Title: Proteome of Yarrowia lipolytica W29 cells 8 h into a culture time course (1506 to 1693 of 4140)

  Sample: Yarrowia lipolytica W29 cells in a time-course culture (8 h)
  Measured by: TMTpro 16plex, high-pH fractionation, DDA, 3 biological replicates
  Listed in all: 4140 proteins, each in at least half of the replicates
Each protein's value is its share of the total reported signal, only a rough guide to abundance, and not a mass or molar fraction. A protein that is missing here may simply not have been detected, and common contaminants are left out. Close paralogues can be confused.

1506. Note:Similar to ANP1 Mannan polymerase II complex ANP1 subunit (Saccharomyces cerevisiae (strain ATCC 204508 / S288c)) (YALI_ATCC20460_C001530.1) — 0.015%
1507. Note:Similar to CDC11 Cell division control protein 11 (Saccharomyces cerevisiae (strain ATCC 204508 / S288c)) (YALI_ATCC20460_C001860.1) — 0.015%
1508. Note:Similar to CTF1-ALPHA Cutinase transcription factor 1 alpha (Fusarium vanettenii) (POR1) — 0.015%
1509. Note:Protein of unknown function (YALI_ATCC20460_A004870.1) — 0.015%
1510. Note:Similar to VTI1 t-SNARE VTI1 (Saccharomyces cerevisiae (strain ATCC 204508 / S288c)) (YALI_ATCC20460_B000900.1) — 0.015%
1511. Note:Similar to CSL4 Exosome complex component CSL4 (Saccharomyces cerevisiae (strain ATCC 204508 / S288c)) (YALI_ATCC20460_A001860.1) — 0.015%
1512. Note:Similar to TFG2 Transcription initiation factor IIF subunit beta (Saccharomyces cerevisiae (strain ATCC 204508 / S288c)) (YALI_ATCC20460_F006580.1) — 0.015%
1513. Note:Similar to alp11 Cell polarity protein alp11 (Schizosaccharomyces pombe (strain 972 / ATCC 24843)) (YALI_ATCC20460_F011690.1) — 0.015%
1514. Note:Similar to SKI2 Antiviral helicase SKI2 (Saccharomyces cerevisiae (strain ATCC 204508 / S288c)) (YALI_ATCC20460_A004110.1) — 0.015%
1515. Note:Similar to SPBC4.03c Uncharacterized protein C4.03c (Schizosaccharomyces pombe (strain 972 / ATCC 24843)) (YALI_ATCC20460_E005830.1) — 0.015%
1516. Note:Protein of unknown function (YALI_ATCC20460_C001000.1) — 0.015%
1517. Note:Similar to IPK1 Inositol-pentakisphosphate 2-kinase (Yarrowia lipolytica (strain CLIB 122 / E 150)) (IPK1) — 0.015%
1518. Note:Similar to nhp2 H/ACA ribonucleoprotein complex subunit nhp2 (Schizosaccharomyces pombe (strain 972 / ATCC 24843)) (YALI_ATCC20460_F008760.1) — 0.015%
1519. Note:Similar to UTP13 U3 small nucleolar RNA-associated protein 13 (Saccharomyces cerevisiae (strain ATCC 204508 / S288c)) (YALI_ATCC20460_E013140.1) — 0.015%
1520. Note:Similar to KAP120 Importin beta-like protein KAP120 (Saccharomyces cerevisiae (strain ATCC 204508 / S288c)) (YALI_ATCC20460_B000060.1) — 0.015%
1521. Note:Similar to YTM1 Ribosome biogenesis protein YTM1 (Yarrowia lipolytica (strain CLIB 122 / E 150)) (YTM1) — 0.015%
1522. Note:Similar to YPL113C Putative 2-hydroxyacid dehydrogenase YPL113C (Saccharomyces cerevisiae (strain ATCC 204508 / S288c)) (YALI_ATCC20460_E008080.1) — 0.015%
1523. Note:Similar to nlhH Carboxylesterase NlhH (Mycobacterium tuberculosis (strain CDC 1551 / Oshkosh)) (YALI_ATCC20460_C007410.1) — 0.015%
1524. Note:Similar to SPAC57A7.05 Uncharacterized protein C57A7.05 (Schizosaccharomyces pombe (strain 972 / ATCC 24843)) (YALI_ATCC20460_A004380.1) — 0.015%
1525. Note:Similar to MRP2 Small ribosomal subunit protein uS14m (Saccharomyces cerevisiae (strain ATCC 204508 / S288c)) (YALI_ATCC20460_D008830.1) — 0.015%
1526. Note:Similar to DCN1 Defective in cullin neddylation protein 1 (Yarrowia lipolytica (strain CLIB 122 / E 150)) (DCN1) — 0.015%
1527. Note:Similar to CDC39 General negative regulator of transcription subunit 1 (Saccharomyces cerevisiae (strain ATCC 204508 / S288c)) (YALI_ATCC20460_F009710.1) — 0.015%
1528. Note:Similar to UFD1 Ubiquitin fusion degradation protein 1 (Saccharomyces cerevisiae (strain ATCC 204508 / S288c)) (YALI_ATCC20460_E010680.1) — 0.015%
1529. Note:Similar to ubp14 Ubiquitin carboxyl-terminal hydrolase 14 (Schizosaccharomyces pombe (strain 972 / ATCC 24843)) (YALI_ATCC20460_B006890.1) — 0.015%
1530. Note:Similar to GRX5 Monothiol glutaredoxin-5, mitochondrial (Lachancea kluyveri) (YALI_ATCC20460_F008960.1) — 0.015%
1531. Note:Similar to ATP11 Protein ATP11, mitochondrial (Saccharomyces cerevisiae (strain ATCC 204508 / S288c)) (YALI_ATCC20460_B006990.1) — 0.015%
1532. Note:Similar to HEL2 E3 ubiquitin-protein ligase HEL2 (Saccharomyces cerevisiae (strain ATCC 204508 / S288c)) (YALI_ATCC20460_C000400.1) — 0.015%
1533. Note:Protein of unknown function (nuvm) — 0.015%
1534. Note:Similar to cdc31 Cell division control protein 31 (Schizosaccharomyces pombe (strain 972 / ATCC 24843)) (YALI_ATCC20460_A006530.1) — 0.015%
1535. Note:Similar to sge1 Global transcription regulator sge1 (Verticillium dahliae (strain VdLs.17 / ATCC MYA-4575 / FGSC 10137)) (YALI_ATCC20460_B007380.1) — 0.015%
1536. Note:Similar to ERG26 Sterol-4-alpha-carboxylate 3-dehydrogenase ERG26, decarboxylating (Saccharomyces cerevisiae (strain ATCC 204508 / S288c)) (YALI_ATCC20460_C008430.1) — 0.015%
1537. Note:Similar to HAM1 Inosine triphosphate pyrophosphatase (Yarrowia lipolytica (strain CLIB 122 / E 150)) (HAM1) — 0.015%
1538. Note:Similar to ssp-1 Peptidyl-prolyl cis-trans isomerase ssp-1 (Neurospora crassa (strain ATCC 24698 / 74-OR23-1A / CBS 708.71 / DSM 1257 / FGSC 987)) (YALI_ATCC20460_B005790.1) — 0.015%
1539. Note:Similar to yrpB Probable nitronate monooxygenase (Bacillus subtilis (strain 168)) (YALI_ATCC20460_B003810.1) — 0.015%
1540. Note:Similar to lsm2 U6 snRNA-associated Sm-like protein LSm2 (Schizosaccharomyces pombe (strain 972 / ATCC 24843)) (YALI_ATCC20460_F003660.1) — 0.015%
1541. Note:Similar to nuo-12 Acyl carrier protein, mitochondrial (Neurospora crassa (strain ATCC 24698 / 74-OR23-1A / CBS 708.71 / DSM 1257 / FGSC 987)) (YALI_ATCC20460_D010120.1) — 0.015%
1542. Note:Similar to sec8 Probable exocyst complex component sec8 (Neurospora crassa (strain ATCC 24698 / 74-OR23-1A / CBS 708.71 / DSM 1257 / FGSC 987)) (YALI_ATCC20460_E013940.1) — 0.015%
1543. Note:Similar to MET7 Folylpolyglutamate synthase (Saccharomyces cerevisiae (strain FostersO)) (YALI_ATCC20460_E010070.1) — 0.015%
1544. Note:Similar to GIR2 Protein GIR2 (Saccharomyces cerevisiae (strain ATCC 204508 / S288c)) (YALI_ATCC20460_D005560.1) — 0.015%
1545. Note:Similar to MAK21 Ribosome biogenesis protein MAK21 (Saccharomyces cerevisiae (strain ATCC 204508 / S288c)) (YALI_ATCC20460_D006230.1) — 0.015%
1546. Note:Protein of unknown function (YALI_ATCC20460_F000970.1) — 0.015%
1547. Note:Similar to MNN11 Probable alpha-1,6-mannosyltransferase MNN11 (Saccharomyces cerevisiae (strain ATCC 204508 / S288c)) (YALI_ATCC20460_F007240.1) — 0.014%
1548. Note:Similar to ENP1 Essential nuclear protein 1 (Saccharomyces cerevisiae (strain ATCC 204508 / S288c)) (YALI_ATCC20460_C001630.1) — 0.014%
1549. Note:Similar to RML2 Large ribosomal subunit protein uL2m (Saccharomyces cerevisiae (strain ATCC 204508 / S288c)) (YALI_ATCC20460_D005230.1) — 0.014%
1550. Note:Similar to PSK1 Serine/threonine-protein kinase PSK1 (Saccharomyces cerevisiae (strain ATCC 204508 / S288c)) (YALI_ATCC20460_F001550.1) — 0.014%
1551. Note:Similar to lsm7 U6 snRNA-associated Sm-like protein LSm7 (Schizosaccharomyces pombe (strain 972 / ATCC 24843)) (YALI_ATCC20460_F012590.1) — 0.014%
1552. Note:Similar to BOL3 BolA-like protein 3 (Saccharomyces cerevisiae (strain ATCC 204508 / S288c)) (YALI_ATCC20460_F006710.1) — 0.014%
1553. Note:Similar to MRPS17 Small ribosomal subunit protein uS17m (Saccharomyces cerevisiae (strain ATCC 204508 / S288c)) (YALI_ATCC20460_C003120.1) — 0.014%
1554. Note:Similar to RPB8 DNA-directed RNA polymerases I, II, and III subunit RPABC3 (Saccharomyces cerevisiae (strain ATCC 204508 / S288c)) (YALI_ATCC20460_F004060.1) — 0.014%
1555. Note:Similar to EFR3 Protein EFR3 (Yarrowia lipolytica (strain CLIB 122 / E 150)) (YALI_ATCC20460_D008200.1) — 0.014%
1556. Note:Similar to CHS5 Chitin biosynthesis protein CHS5 (Candida albicans (strain SC5314 / ATCC MYA-2876)) (YALI_ATCC20460_E006650.1) — 0.014%
1557. Note:Protein of unknown function (YALI_ATCC20460_D007750.1) — 0.014%
1558. Note:Similar to nup132 Nucleoporin nup132 (Schizosaccharomyces pombe (strain 972 / ATCC 24843)) (YALI_ATCC20460_A001340.1) — 0.014%
1559. Note:Similar to MRPL19 Large ribosomal subunit protein uL11m (Saccharomyces cerevisiae (strain ATCC 204508 / S288c)) (YALI_ATCC20460_D008990.1) — 0.014%
1560. Note:Similar to TFC7 Transcription factor tau 55 kDa subunit (Saccharomyces cerevisiae (strain ATCC 204508 / S288c)) (YALI_ATCC20460_F009470.1) — 0.014%
1561. Note:Protein of unknown function (YALI_ATCC20460_B004170.1) — 0.014%
1562. Note:Similar to BIO2 Biotin synthase, mitochondrial (Saccharomyces cerevisiae (strain ATCC 204508 / S288c)) (YALI_ATCC20460_D006260.1) — 0.014%
1563. Note:Similar to ranbp9 Ran-binding protein 9 (Xenopus laevis) (YALI_ATCC20460_F004940.1) — 0.014%
1564. Note:Similar to RAS1 Ras-like protein 1 (Mucor circinelloides f. lusitanicus) (YALI_ATCC20460_E003660.1) — 0.014%
1565. Note:Similar to IRA2 Inhibitory regulator protein IRA2 (Saccharomyces cerevisiae (strain ATCC 204508 / S288c)) (YALI_ATCC20460_B002860.1) — 0.014%
1566. Note:Similar to ENB1 Siderophore iron transporter ENB1 (Saccharomyces cerevisiae (strain ATCC 204508 / S288c)) (YALI_ATCC20460_C002380.1) — 0.014%
1567. Note:Protein of unknown function (YALI_ATCC20460_F003840.1) — 0.014%
1568. Note:Similar to PXA1 Peroxisomal long-chain fatty acid import protein 2 (Saccharomyces cerevisiae (strain ATCC 204508 / S288c)) (YALI_ATCC20460_A002020.1) — 0.014%
1569. Note:Similar to DRS1 ATP-dependent RNA helicase DRS1 (Yarrowia lipolytica (strain CLIB 122 / E 150)) (DRS1) — 0.014%
1570. Note:Similar to CAB2 Phosphopantothenate--cysteine ligase CAB2 (Saccharomyces cerevisiae (strain ATCC 204508 / S288c)) (YALI_ATCC20460_C002770.1) — 0.014%
1571. Note:Similar to MSP1 Outer mitochondrial transmembrane helix translocase (Saccharomyces cerevisiae (strain ATCC 204508 / S288c)) (YALI_ATCC20460_C009080.1) — 0.014%
1572. Note:Similar to rga8 Rho-GTPase-activating protein 8 (Schizosaccharomyces pombe (strain 972 / ATCC 24843)) (YALI_ATCC20460_E002450.1) — 0.014%
1573. Note:Protein of unknown function (YALI_ATCC20460_A000530.1) — 0.014%
1574. Note:Protein of unknown function (YALI_ATCC20460_E014090.1) — 0.014%
1575. Note:Similar to PRF1 Prefoldin subunit 3 (Elsinoe fawcettii) (YALI_ATCC20460_B003380.1) — 0.014%
1576. Note:Similar to SSF2 Ribosome biogenesis protein SSF2 (Saccharomyces cerevisiae (strain ATCC 204508 / S288c)) (YALI_ATCC20460_A003820.1) — 0.014%
1577. Note:Protein of unknown function (YALI_ATCC20460_B008110.1) — 0.014%
1578. Note:Similar to nrc-2 Serine/threonine-protein kinase nrc-2 (Neurospora crassa (strain ATCC 24698 / 74-OR23-1A / CBS 708.71 / DSM 1257 / FGSC 987)) (YALI_ATCC20460_A001550.1) — 0.014%
1579. Note:Similar to ERG4 Delta(24(24(1)))-sterol reductase (Candida albicans (strain SC5314 / ATCC MYA-2876)) (YALI_ATCC20460_D007860.1) — 0.014%
1580. Note:Similar to cdc73 Cell division control protein 73 (Schizosaccharomyces pombe (strain 972 / ATCC 24843)) (YALI_ATCC20460_A001460.1) — 0.014%
1581. Note:Similar to EMP70 Transmembrane 9 superfamily member 1 (Saccharomyces cerevisiae (strain ATCC 204508 / S288c)) (YALI_ATCC20460_E005100.1) — 0.014%
1582. Note:Similar to MET16 Phosphoadenosine phosphosulfate reductase (Saccharomyces cerevisiae (strain ATCC 204508 / S288c)) (YALI_ATCC20460_B003100.1) — 0.014%
1583. Note:Similar to MRPL4 Large ribosomal subunit protein uL29m (Yarrowia lipolytica (strain CLIB 122 / E 150)) (MRPL4) — 0.014%
1584. Note:Protein of unknown function (YALI_ATCC20460_F012530.1) — 0.014%
1585. Note:Similar to LIH1 Putative lipase LIH1 (Saccharomyces cerevisiae (strain ATCC 204508 / S288c)) (lip2) — 0.014%
1586. Note:Similar to SAT4 Serine/threonine-protein kinase HAL4/SAT4 (Saccharomyces cerevisiae (strain ATCC 204508 / S288c)) (YALI_ATCC20460_C000360.1) — 0.014%
1587. Note:Similar to NTF2 Nuclear transport factor 2 (Yarrowia lipolytica (strain CLIB 122 / E 150)) (NTF2) — 0.014%
1588. Note:Similar to SKY1 Serine/threonine-protein kinase SKY1 (Saccharomyces cerevisiae (strain ATCC 204508 / S288c)) (YALI_ATCC20460_A005750.1) — 0.014%
1589. Note:Protein of unknown function (YALI_ATCC20460_E011970.1) — 0.014%
1590. Note:Similar to TAE1 Alpha N-terminal protein methyltransferase 1 (Saccharomyces cerevisiae (strain ATCC 204508 / S288c)) (YALI_ATCC20460_A000240.1) — 0.014%
1591. Note:Protein of unknown function (YALI_ATCC20460_F012000.1) — 0.014%
1592. Note:Similar to EMC2 ER membrane protein complex subunit 2 (Saccharomyces cerevisiae (strain ATCC 204508 / S288c)) (YALI_ATCC20460_C008810.1) — 0.014%
1593. YALI_ATCC20460_E008690.1 — 0.014%
1594. Note:Similar to CBK1 Serine/threonine-protein kinase CBK1 (Yarrowia lipolytica (strain CLIB 122 / E 150)) (CBK1) — 0.014%
1595. Note:Similar to LSM1 Sm-like protein LSm1 (Saccharomyces cerevisiae (strain ATCC 204508 / S288c)) (LSM1) — 0.014%
1596. Note:Similar to TMA20 Translation machinery-associated protein 20 (Saccharomyces cerevisiae (strain ATCC 204508 / S288c)) (YALI_ATCC20460_A005260.1) — 0.014%
1597. Note:Similar to TIM54 Mitochondrial import inner membrane translocase subunit TIM54 (Yarrowia lipolytica (strain CLIB 122 / E 150)) (TIM54) — 0.014%
1598. Note:Similar to crf2-1 Chromatin-remodeling ATPase INO80 (Neurospora crassa (strain ATCC 24698 / 74-OR23-1A / CBS 708.71 / DSM 1257 / FGSC 987)) (YALI_ATCC20460_E003750.1) — 0.014%
1599. Note:Similar to ALDH3B1 Aldehyde dehydrogenase family 3 member B1 (Bos taurus) (HFD3) — 0.014%
1600. Note:Similar to VRP1 Verprolin (Saccharomyces cerevisiae (strain ATCC 204508 / S288c)) (YALI_ATCC20460_D010750.1) — 0.014%
1601. YALI_ATCC20460_C000280.1 — 0.014%
1602. Note:Similar to PAA1 Polyamine N-acetyltransferase 1 (Saccharomyces cerevisiae (strain ATCC 204508 / S288c)) (YALI_ATCC20460_B005520.1) — 0.014%
1603. Note:Similar to RPA49 DNA-directed RNA polymerase I subunit RPA49 (Saccharomyces cerevisiae (strain ATCC 204508 / S288c)) (YALI_ATCC20460_E002330.1) — 0.014%
1604. Note:Similar to YND1 Golgi apyrase (Saccharomyces cerevisiae (strain ATCC 204508 / S288c)) (YALI_ATCC20460_A000350.1) — 0.014%
1605. Note:Similar to MRD1 Multiple RNA-binding domain-containing protein 1 (Yarrowia lipolytica (strain CLIB 122 / E 150)) (MRD1) — 0.014%
1606. Note:Similar to aro-8 Phospho-2-dehydro-3-deoxyheptonate aldolase (Neurospora crassa (strain ATCC 24698 / 74-OR23-1A / CBS 708.71 / DSM 1257 / FGSC 987)) (YALI_ATCC20460_B009120.1) — 0.014%
1607. Note:Similar to scw1 Cell wall integrity protein scw1 (Schizosaccharomyces pombe (strain 972 / ATCC 24843)) (YALI_ATCC20460_F005220.1) — 0.014%
1608. Note:Similar to rga8 Rho-GTPase-activating protein 8 (Schizosaccharomyces pombe (strain 972 / ATCC 24843)) (YALI_ATCC20460_B006270.1) — 0.014%
1609. Note:Similar to PAM18 Mitochondrial import inner membrane translocase subunit TIM14 (Yarrowia lipolytica (strain CLIB 122 / E 150)) (PAM18) — 0.013%
1610. Note:Similar to MRPS12 Small ribosomal subunit protein uS12m (Saccharomyces cerevisiae (strain ATCC 204508 / S288c)) (YALI_ATCC20460_A001080.1) — 0.013%
1611. Note:Similar to EXG1 Glucan 1,3-beta-glucosidase (Yarrowia lipolytica (strain CLIB 122 / E 150)) (EXG1) — 0.013%
1612. Note:Protein of unknown function (YALI_ATCC20460_E008840.1) — 0.013%
1613. Note:Similar to LCB2 Serine palmitoyltransferase 2 (Saccharomyces cerevisiae (strain ATCC 204508 / S288c)) (YALI_ATCC20460_F006420.1) — 0.013%
1614. Note:Similar to yfcG Disulfide-bond oxidoreductase YfcG (Escherichia coli (strain K12)) (YALI_ATCC20460_C007960.1) — 0.013%
1615. Note:Similar to STT3 Dolichyl-diphosphooligosaccharide--protein glycosyltransferase subunit STT3 (Saccharomyces cerevisiae (strain ATCC 204508 / S288c)) (YALI_ATCC20460_B006580.1) — 0.013%
1616. Note:Similar to TOM40 Mitochondrial import receptor subunit TOM40 (Saccharomyces cerevisiae (strain ATCC 204508 / S288c)) (YALI_ATCC20460_F012950.1) — 0.013%
1617. Note:Similar to YLR345W Putative 6-phosphofructo-2-kinase/fructose-2,6-bisphosphatase YLR345W (Saccharomyces cerevisiae (strain ATCC 204508 / S288c)) (YALI_ATCC20460_D008590.1) — 0.013%
1618. YALI_ATCC20460_C001310.1 — 0.013%
1619. Note:Similar to RNY1 Ribonuclease T2-like (Yarrowia lipolytica (strain CLIB 122 / E 150)) (YALI_ATCC20460_F010850.1) — 0.013%
1620. Note:Similar to RPB5 DNA-directed RNA polymerases I, II, and III subunit RPABC1 (Yarrowia lipolytica (strain CLIB 122 / E 150)) (RPB5) — 0.013%
1621. Note:Similar to SIP3 Membrane-anchored lipid-binding protein SIP3 (Saccharomyces cerevisiae (strain ATCC 204508 / S288c)) (YALI_ATCC20460_A002750.1) — 0.013%
1622. Note:Similar to AF_1420 Uncharacterized protein AF_1420 (Archaeoglobus fulgidus (strain ATCC 49558 / DSM 4304 / JCM 9628 / NBRC 100126 / VC-16)) (YALI_ATCC20460_F005460.1) — 0.013%
1623. Note:Similar to QNS1 Glutamine-dependent NAD(+) synthetase (Saccharomyces cerevisiae (strain ATCC 204508 / S288c)) (YALI_ATCC20460_A006370.1) — 0.013%
1624. Note:Protein of unknown function (YALI_ATCC20460_D003600.1) — 0.013%
1625. Note:Similar to ltv1 Protein LTV1 (Schizosaccharomyces pombe (strain 972 / ATCC 24843)) (YALI_ATCC20460_E003560.1) — 0.013%
1626. Note:Protein of unknown function (YALI_ATCC20460_D001950.1) — 0.013%
1627. YALI_ATCC20460_A005490.1 — 0.013%
1628. Note:Similar to apm1 AP-1 complex subunit mu-1 (Schizosaccharomyces pombe (strain 972 / ATCC 24843)) (YALI_ATCC20460_B004550.1) — 0.013%
1629. Note:Similar to APP1 Phosphatidate phosphatase APP1 (Saccharomyces cerevisiae (strain ATCC 204508 / S288c)) (YALI_ATCC20460_D000890.1) — 0.013%
1630. Note:Similar to RTG1 Retrograde regulation protein 1 (Saccharomyces cerevisiae (strain ATCC 204508 / S288c)) (YALI_ATCC20460_F005060.1) — 0.013%
1631. Note:Similar to encD 2-oxoglutarate-Fe(II) type oxidoreductase (Aspergillus fumigatus (strain ATCC MYA-4609 / CBS 101355 / FGSC A1100 / Af293)) (YALI_ATCC20460_E000750.1) — 0.013%
1632. Note:Similar to CRYZ Quinone oxidoreductase (Lama guanicoe) (YALI_ATCC20460_B004850.1) — 0.013%
1633. Note:Similar to BEM2 GTPase-activating protein BEM2/IPL2 (Saccharomyces cerevisiae (strain ATCC 204508 / S288c)) (YALI_ATCC20460_F013310.1) — 0.013%
1634. Note:Similar to RAS Ras-like protein (Colletotrichum trifolii) (ras2) — 0.013%
1635. Note:Similar to SPBC2G2.13c Deoxycytidylate deaminase (Schizosaccharomyces pombe (strain 972 / ATCC 24843)) (YALI_ATCC20460_C008820.1) — 0.013%
1636. Note:Similar to PUS1 tRNA pseudouridine synthase 1 (Yarrowia lipolytica (strain CLIB 122 / E 150)) (YALI_ATCC20460_C005120.1) — 0.013%
1637. Note:Similar to EXOC2 Exocyst complex component 2 (Homo sapiens) (YALI_ATCC20460_A005940.1) — 0.013%
1638. Note:Similar to MRS6 Rab proteins geranylgeranyltransferase component A (Saccharomyces cerevisiae (strain ATCC 204508 / S288c)) (YALI_ATCC20460_F002650.1) — 0.013%
1639. Note:Protein of unknown function (YALI_ATCC20460_F012130.1) — 0.013%
1640. Note:Similar to CCR4 CCR4-Not complex 3'-5'-exoribonuclease subunit Ccr4 (Yarrowia lipolytica (strain CLIB 122 / E 150)) (CCR4) — 0.013%
1641. Note:Similar to gto2 Glutathione S-transferase omega-like 2 (Schizosaccharomyces pombe (strain 972 / ATCC 24843)) (YALI_ATCC20460_B000970.1) — 0.013%
1642. Note:Similar to tif224 Translation initiation factor eIF2B subunit delta (Schizosaccharomyces pombe (strain 972 / ATCC 24843)) (YALI_ATCC20460_E000170.1) — 0.013%
1643. Note:Similar to fol1 Folic acid synthesis protein fol1 (Pneumocystis carinii) (YALI_ATCC20460_A000910.1) — 0.013%
1644. Note:Similar to CCL7 Probable CoA ligase CCL7 (Humulus lupulus) (YALI_ATCC20460_E002650.1) — 0.013%
1645. Note:Similar to SEC9 Protein transport protein SEC9 (Yarrowia lipolytica (strain CLIB 122 / E 150)) (SEC9) — 0.013%
1646. Note:Similar to MRPL7 Large ribosomal subunit protein uL5m (Saccharomyces cerevisiae (strain ATCC 204508 / S288c)) (YALI_ATCC20460_B000760.1) — 0.013%
1647. Note:Similar to PRB1 Cerevisin (Saccharomyces cerevisiae (strain ATCC 204508 / S288c)) (YALI_ATCC20460_A001920.1) — 0.013%
1648. Note:Similar to lcb1 Serine palmitoyltransferase 1 (Schizosaccharomyces pombe (strain 972 / ATCC 24843)) (YALI_ATCC20460_C001200.1) — 0.013%
1649. Note:Protein of unknown function (YALI_ATCC20460_D008100.1) — 0.013%
1650. Note:Similar to PIR Pirin (Homo sapiens) (YALI_ATCC20460_E013730.1) — 0.013%
1651. Note:Similar to COQ1 Probable hexaprenyl pyrophosphate synthase, mitochondrial (Yarrowia lipolytica (strain CLIB 122 / E 150)) (COQ1) — 0.013%
1652. Note:Similar to rpc37 DNA-directed RNA polymerase III subunit rpc5 (Schizosaccharomyces pombe (strain 972 / ATCC 24843)) (YALI_ATCC20460_D007970.1) — 0.013%
1653. Note:Similar to scd2 Protein scd2/ral3 (Schizosaccharomyces pombe (strain 972 / ATCC 24843)) (BEM1) — 0.013%
1654. Note:Similar to KIP2 Kinesin-like protein KIP2 (Eremothecium gossypii (strain ATCC 10895 / CBS 109.51 / FGSC 9923 / NRRL Y-1056)) (YALI_ATCC20460_F011330.1) — 0.013%
1655. Note:Similar to cka Casein kinase II subunit alpha (Neurospora crassa (strain ATCC 24698 / 74-OR23-1A / CBS 708.71 / DSM 1257 / FGSC 987)) (YALI_ATCC20460_D006750.1) — 0.013%
1656. Note:Similar to mrpl32 Large ribosomal subunit protein bL32m (Neurospora crassa (strain ATCC 24698 / 74-OR23-1A / CBS 708.71 / DSM 1257 / FGSC 987)) (YALI_ATCC20460_C008000.1) — 0.013%
1657. Note:Similar to YER152C Uncharacterized protein YER152C (Saccharomyces cerevisiae (strain ATCC 204508 / S288c)) (YALI_ATCC20460_E003530.1) — 0.013%
1658. Note:Similar to rpn-8 26S proteasome regulatory subunit rpn-8 (Neurospora crassa (strain ATCC 24698 / 74-OR23-1A / CBS 708.71 / DSM 1257 / FGSC 987)) (YALI_ATCC20460_D008140.1) — 0.013%
1659. Note:Similar to MRI1 Methylthioribose-1-phosphate isomerase (Yarrowia lipolytica (strain CLIB 122 / E 150)) (MRI1) — 0.013%
1660. Note:Similar to SDO1 Ribosome maturation protein SDO1 (Saccharomyces cerevisiae (strain ATCC 204508 / S288c)) (YALI_ATCC20460_F010620.1) — 0.013%
1661. Note:Similar to YALI0A06787g Very-long-chain 3-oxoacyl-CoA reductase (Yarrowia lipolytica (strain CLIB 122 / E 150)) (YALI_ATCC20460_A002080.1) — 0.013%
1662. Note:Similar to DPM1 Dolichol-phosphate mannosyltransferase subunit 1 (Homo sapiens) (YALI_ATCC20460_D002500.1) — 0.013%
1663. Note:Similar to BMS1 Ribosome biogenesis protein BMS1 (Saccharomyces cerevisiae (strain ATCC 204508 / S288c)) (YALI_ATCC20460_C008300.1) — 0.013%
1664. Note:Protein of unknown function (YALI_ATCC20460_F007790.1) — 0.013%
1665. Note:Similar to PPH21 Serine/threonine-protein phosphatase PP2A-1 catalytic subunit (Saccharomyces cerevisiae (strain ATCC 204508 / S288c)) (YALI_ATCC20460_A000340.1) — 0.013%
1666. Note:Similar to LRO1 Phospholipid:diacylglycerol acyltransferase (Saccharomyces cerevisiae (strain ATCC 204508 / S288c)) (YALI_ATCC20460_E006920.1) — 0.013%
1667. Note:Similar to pabpc1B Polyadenylate-binding protein 1-B (Dictyostelium discoideum) (YALI_ATCC20460_E003830.1) — 0.013%
1668. Note:Similar to RRS1 Regulator of ribosome biosynthesis (Saccharomyces cerevisiae (strain ATCC 204508 / S288c)) (YALI_ATCC20460_A003790.1) — 0.013%
1669. Note:Similar to CTA8 Heat shock transcription factor (Candida albicans (strain SC5314 / ATCC MYA-2876)) (YALI_ATCC20460_E005790.1) — 0.013%
1670. Note:Similar to SEC66 Translocation protein SEC66 (Saccharomyces cerevisiae (strain ATCC 204508 / S288c)) (YALI_ATCC20460_E005510.1) — 0.013%
1671. Note:Protein of unknown function (YALI_ATCC20460_C008410.1) — 0.013%
1672. Note:Similar to RFG1 Repressor of filamentous growth 1 (Candida albicans (strain SC5314 / ATCC MYA-2876)) (YALI_ATCC20460_B000910.1) — 0.013%
1673. Note:Similar to sws2 Small ribosomal subunit protein uS13m (Schizosaccharomyces pombe (strain 972 / ATCC 24843)) (YALI_ATCC20460_B002500.1) — 0.013%
1674. Note:Protein of unknown function (YALI_ATCC20460_B004750.1) — 0.013%
1675. Note:Similar to Ap2a2 AP-2 complex subunit alpha-2 (Rattus norvegicus) (YALI_ATCC20460_C007090.1) — 0.013%
1676. Note:Similar to CBF1 Transcriptional regulator CBF1 (Candida albicans (strain SC5314 / ATCC MYA-2876)) (YALI_ATCC20460_D009900.1) — 0.013%
1677. Note:Protein of unknown function (YALI_ATCC20460_F012010.1) — 0.013%
1678. Note:Similar to YMR295C Uncharacterized protein YMR295C (Saccharomyces cerevisiae (strain ATCC 204508 / S288c)) (YALI_ATCC20460_B001930.1) — 0.013%
1679. Note:Protein of unknown function (YALI_ATCC20460_D000720.1) — 0.013%
1680. Note:Similar to RIB4 6,7-dimethyl-8-ribityllumazine synthase (Saccharomyces cerevisiae (strain ATCC 204508 / S288c)) (YALI_ATCC20460_A003780.1) — 0.013%
1681. Note:Similar to nca2 Nuclear control of ATPase protein 2 (Schizosaccharomyces pombe (strain 972 / ATCC 24843)) (YALI_ATCC20460_C004860.1) — 0.013%
1682. Note:Similar to oaa1 Oxaloacetate tautomerase oaa1, mitochondrial (Schizosaccharomyces pombe (strain 972 / ATCC 24843)) (YALI_ATCC20460_C008780.1) — 0.013%
1683. Note:Protein of unknown function (YALI_ATCC20460_E004940.1) — 0.013%
1684. Note:Protein of unknown function (YALI_ATCC20460_B008960.1) — 0.013%
1685. Note:Similar to RPE1 Ribulose-phosphate 3-epimerase (Saccharomyces cerevisiae (strain ATCC 204508 / S288c)) (YALI_ATCC20460_C004820.1) — 0.013%
1686. Note:Similar to GA19395 PITH domain-containing protein GA19395 (Drosophila pseudoobscura pseudoobscura) (YALI_ATCC20460_F008780.1) — 0.013%
1687. Note:Protein of unknown function (YALI_ATCC20460_F013020.1) — 0.013%
1688. Note:Similar to RSA4 Ribosome assembly protein 4 (Saccharomyces cerevisiae (strain ATCC 204508 / S288c)) (YALI_ATCC20460_A001940.1) — 0.013%
1689. Note:Similar to NIK1 Histidine protein kinase NIK1 (Candida albicans (strain SC5314 / ATCC MYA-2876)) (YALI_ATCC20460_E001420.1) — 0.013%
1690. Note:Similar to SPAC1D4.02c Uncharacterized protein C1D4.02c (Schizosaccharomyces pombe (strain 972 / ATCC 24843)) (YALI_ATCC20460_E001350.1) — 0.013%
1691. Note:Similar to SPAC4G9.12 Probable gluconokinase (Schizosaccharomyces pombe (strain 972 / ATCC 24843)) (YALI_ATCC20460_F003400.1) — 0.013%
1692. Note:Similar to AIM7 Protein AIM7 (Saccharomyces cerevisiae (strain ATCC 204508 / S288c)) (YALI_ATCC20460_E013920.1) — 0.012%
1693. Note:Similar to RVS167 Regulator of cytoskeleton and endocytosis RVS167 (Candida albicans (strain SC5314 / ATCC MYA-2876)) (YALI_ATCC20460_D005650.1) — 0.012%